Proximity labelling (BioID) of the microtubule-associated protein SPM3 in Plasmodium falciparum gametocytes

SPM3 is a protein bound to the subpellicular microtubules, which sit beneath the inner membrane complex and give maturing P. falciparum gametocytes their crescent shape. The SPM3 gene was tagged at its own locus with the promiscuous biotin ligase BirA* and GFP, in a line whose sexual commitment can be induced. Stage III–IV gametocytes of this line, grown in human red cells, were fed biotin for a day. Biotinylated proteins were then captured on streptavidin and compared with pull-downs from the parental line, which lacks BirA*.

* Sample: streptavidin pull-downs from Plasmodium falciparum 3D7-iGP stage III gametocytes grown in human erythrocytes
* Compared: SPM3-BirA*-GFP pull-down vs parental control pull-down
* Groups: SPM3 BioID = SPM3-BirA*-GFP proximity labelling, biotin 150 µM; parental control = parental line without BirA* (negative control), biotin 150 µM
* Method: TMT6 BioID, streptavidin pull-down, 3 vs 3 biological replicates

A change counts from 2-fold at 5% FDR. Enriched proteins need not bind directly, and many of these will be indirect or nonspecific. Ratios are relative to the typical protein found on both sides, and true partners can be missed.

Of 1986 proteins compared, 148 were enriched.

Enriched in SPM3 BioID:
gene_name	name	fold_change
PF3D7_0419600	Ran-specific GTPase-activating protein 1, putative	6.8x
PF3D7_1327300	Uncharacterized protein	5.8x
PF3D7_1128200	Multiprotein-bridging factor 1, putative	5x
PF3D7_1027000	Uncharacterized protein	4.8x
PF3D7_1423700	NTF2 domain-containing protein	4.5x
PF3D7_0604500	GYF domain-containing protein	4.4x
PF3D7_1142100	J domain-containing protein	4.4x
PF3D7_1449100	CLASP domain-containing protein, putative	4.3x
PF3D7_1356800	Serine/threonine protein kinase, putative	3.9x
PF3D7_0510800	WD repeat-containing protein, putative	3.9x
PF3D7_1245100	Kinesin-13, putative	3.9x
PF3D7_0111000	Kinesin-8, putative	3.9x
PF3D7_1003400	SET domain protein	3.9x
PF3D7_0307300	Microtubule-associated protein RP/EB family, putative	3.8x
PF3D7_0924600	Uncharacterized protein	3.4x
PF3D7_0928100	Enkurin domain-containing protein	3.4x
PF3D7_0111400	Uncharacterized protein	3.3x
PF3D7_0105700	Asparagine-rich antigen Pfa35-2	3.3x
PF3D7_0518700	mRNA-binding protein PUF1	3.3x
PF3D7_1408800	t-SNARE coiled-coil homology domain-containing protein	3.3x
PF3D7_1110500	Vacuolar protein sorting-associated protein 35	3.3x
PF3D7_1224300	Polyadenylate-binding protein	3.3x
PF3D7_0927200	Zinc finger protein, putative	3.3x
PF3D7_0706500	Erythrocyte membrane-associated antigen	3.3x
PF3D7_1416600	Uncharacterized protein	3.2x
PF3D7_1203300	TBCC domain-containing protein, putative	3.2x
PF3D7_1114900	Uncharacterized protein	3.2x
PF3D7_0805100	Uncharacterized protein	3.2x
PF3D7_1036900	Uncharacterized protein	3.1x
PF3D7_1317300	RRM domain-containing protein	3.1x
PF3D7_0205100	Uncharacterized protein	3.1x
PF3D7_1322200	TOG domain-containing protein	3x
PF3D7_0825900	Uncharacterized protein	3x
PF3D7_1308900	mRNA-decapping enzyme 2, putative	3x
PF3D7_0919900	Regulator of chromosome condensation-PP1-interacting protein	3x
PF3D7_0729100	Allantoicase domain-containing protein	2.9x
PF3D7_1423500	Uncharacterized protein	2.9x
PF3D7_0529800	Rhoptry protein	2.9x
PF3D7_1325400	Malaria antigen	2.9x
VPS26	Vacuolar protein sorting-associated protein 26	2.9x
PF3D7_1417100	HRDC domain-containing protein	2.8x
MCA3	Metacaspase-3	2.8x
PF3D7_1303800	PI3K/PI4K catalytic domain-containing protein	2.8x
PF3D7_0704000	Uncharacterized protein	2.8x
PF3D7_0703500	Erythrocyte membrane-associated antigen	2.8x
PF3D7_1302500	Helicase ATP-binding domain-containing protein	2.8x
PF3D7_1115200	Histone-lysine N-methyltransferase SET7	2.8x
PF3D7_1420600	Pantothenate kinase 1, putative	2.8x
PF3D7_1319000	Transcription factor with AP2 domain(S)	2.8x
PF3D7_1028500	Partial CSTF domain-containing protein, putative	2.8x
PF3D7_0709400	Cg7 protein	2.8x
PF3D7_1019100	Uncharacterized protein	2.8x
PF3D7_0318400	Plasmodium RESA N-terminal domain-containing protein	2.7x
PF3D7_0522100	RRM domain-containing protein	2.7x
PF3D7_0526200.2	ADP-ribosylation factor GTPase-activating protein, putative	2.7x
PF3D7_1110400	RNA-binding protein, putative	2.7x
PF3D7_1103800	CCR4-NOT transcription complex subunit 1, putative	2.7x
PF3D7_0930400.2	Zinc finger protein, putative	2.7x
PF3D7_1420200	Myosin-specific chaperone UNC, putative	2.7x
PF3D7_1006700	Zinc finger protein	2.7x
PF07_0021	Uncharacterized protein PF07_0021	2.7x
PF3D7_1442400	Transcription factor with AP2 domain(S)	2.7x
PF3D7_0916000	Major facilitator superfamily domain-containing protein, putative	2.7x
PF3D7_1212000	Glutathione peroxidase	2.6x
PF3D7_1205500	E3 ubiquitin-protein ligase CHFR	2.6x
PF3D7_0906400	Dynein intermediate light chain, putative	2.6x
PF3D7_0933900	Pre-mRNA polyadenylation factor Fip1 domain-containing protein	2.5x
PF3D7_1146800	Uncharacterized protein	2.5x
PF3D7_1107300	Polyadenylate-binding protein-interacting protein 1, putative	2.5x
PF3D7_1356400	Phosphatase 2A regulatory subunit-related protein, putative	2.5x
PF3D7_1202600	NFACT RNA-binding domain-containing protein	2.5x
PF3D7_1140500	Myosin K, putative	2.5x
PF3D7_0209500	Uncharacterized protein	2.5x
PF3D7_0911200	Uncharacterized protein	2.5x
PF3D7_1244600	ADP-ribosylation factor GTPase-activating protein	2.5x
PF3D7_1415400	Btz domain-containing protein	2.5x
PF3D7_0513600	Deoxyribodipyrimidine photo-lyase, putative	2.5x
PF3D7_1435600	Uncharacterized protein	2.4x
PF3D7_0311400	Kinase-related protein PKRP, putative	2.4x
PF3D7_0218600	Patatin-like phospholipase, putative	2.4x
PF3D7_0909500	Subpellicular microtubule protein 1, putative	2.4x
PF3D7_0815200	Importin subunit beta, putative	2.4x
PF3D7_0522900	Zinc finger protein, putative	2.4x
PF3D7_1417200	NOT family protein, putative	2.4x
PF3D7_1219000	Formin 2	2.4x
PF3D7_0408200	Uncharacterized protein	2.4x
PF3D7_1138500	Protein phosphatase PPM2	2.4x
PF3D7_1003700	MKT1 domain-containing protein, putative	2.4x
PF3D7_1336800	Nuclear movement protein, putative	2.4x
PF3D7_1311100	Meiosis-specific nuclear structural protein 1	2.4x
PF3D7_1013900	Translation initiation factor eIF-2B subunit delta, putative	2.4x
PF3D7_1458500	Spindle assembly abnormal protein 4, putative	2.3x
PF3D7_0703000	Uncharacterized protein	2.3x
PF3D7_0303200	phosphatidate phosphatase	2.3x
PF3D7_1119900	Protein transport protein SEC16, putative	2.3x
PF3D7_0504800	Uncharacterized protein	2.3x
PF3D7_0315600	Zinc finger protein, putative	2.3x
PF3D7_1309500	H/ACA ribonucleoprotein complex subunit	2.3x
PF3D7_1466200	Early gametocyte enriched phosphoprotein EGXP	2.3x
PF3D7_0811500	Histone-arginine methyltransferase CARM1, putative	2.3x
PF3D7_1121100	Rhoptry protein	2.3x
PF3D7_1467600	Uncharacterized protein	2.3x
PF3D7_1005600	DnaJ protein, putative	2.2x
PF3D7_0111800	Eukaryotic translation initiation factor 4E, putative	2.2x
PF3D7_1454300	SNF1-related serine/threonine protein kinase KIN	2.2x
PF3D7_1362700	Asparagine-rich antigen Pfa35-2	2.2x
PF3D7_1021200	Uncharacterized protein	2.2x
PF3D7_1340500	DIX domain-containing protein	2.2x
PF3D7_1233200.1	Transcription factor with AP2 domain(S)	2.2x
PF3D7_0303500	Spindle pole body protein, putative	2.2x
PF3D7_1019000	Eukaryotic translation initiation factor subunit eIF2A, putative	2.2x
PF3D7_0405700	Lysine decarboxylase, putative	2.2x
PF3D7_0508100	SET domain protein, putative	2.2x
PF3D7_0322200	Rhoptry protein	2.2x
PF3D7_1027700.2	Centrin-3	2.2x
PF3D7_1236100	Clustered-asparagine-rich protein	2.2x
PF3D7_0612200	Leucine-rich repeat protein	2.2x
PF3D7_1025900	Uncharacterized protein	2.2x
PF3D7_1421000	DIX domain-containing protein, putative	2.2x
PF3D7_1323800	Vacuolar protein sorting-associated protein 52, putative	2.2x
PF3D7_0619000.2	FPL domain-containing protein	2.1x
PF3D7_1402100	tRNA pseudouridine(55) synthase	2.1x
PF3D7_0727000	Vacuolar protein sorting-associated protein 53, putative	2.1x
PF3D7_1130700	Structural maintenance of chromosomes protein 1, putative	2.1x
PF07_0086	Uncharacterized membrane protein	2.1x
PF3D7_0726600	Uncharacterized protein	2.1x
PF3D7_1423400	Uncharacterized protein	2.1x
PF3D7_0103100	Vacuolar protein sorting-associated protein 51, putative	2.1x
PF3D7_1430800	PhIL1 interacting protein PIP3	2.1x
PF3D7_1461800	Transcription factor with AP2 domain(S)	2.1x
PF3D7_1442700	Uncharacterized protein	2.1x
PF3D7_0626600	Uncharacterized protein	2.1x
PF3D7_1438600	Uncharacterized protein	2.1x
PF3D7_0823500	Inner membrane complex protein 1i, putative	2x
PF3D7_0804900	GTPase-activating protein, putative	2x
PF3D7_0811300	CCR4-associated factor 1	2x
PF3D7_0602000	Zinc finger protein, putative	2x
PF3D7_1021900	PHAX domain-containing protein, putative	2x
PF3D7_0519500	CCR4 domain-containing protein 1, putative	2x
PFD0685c	Structural maintenance of chromosomes protein 3 homolog	2x
PF3D7_0216500	WD repeat-containing protein	2x
PF11_0207	Uncharacterized protein PF3D7_1120000	2x
PF3D7_0726500	Ubiquitin carboxyl-terminal hydrolase, putative	2x
PF3D7_1015400	RecQ mediated genome instability protein 1 N-terminal domain-containing protein	2x
PF3D7_1134300	Uncharacterized protein	2x
PF3D7_1325900	Uncharacterized protein	2x
PF3D7_1344100	TLD domain-containing protein, putative	2x
PF3D7_0409000	Oocyst capsule protein	2x

Many of the most enriched proteins belong to the microtubule machinery: kinesin-13, kinesin-8, an EB-family plus-end protein, a CLASP-domain protein and a TBCC-domain protein, alongside several uncharacterized proteins and a SET domain protein. Cytoplasmic RNA-binding and transport factors such as polyadenylate-binding protein, PUF1 and a Ran GTPase-activating protein are also enriched. These may reflect labelling of nearby cytosol and not a specific association. BioID reports proteins that were close to the bait within the labelling window, not direct binding partners.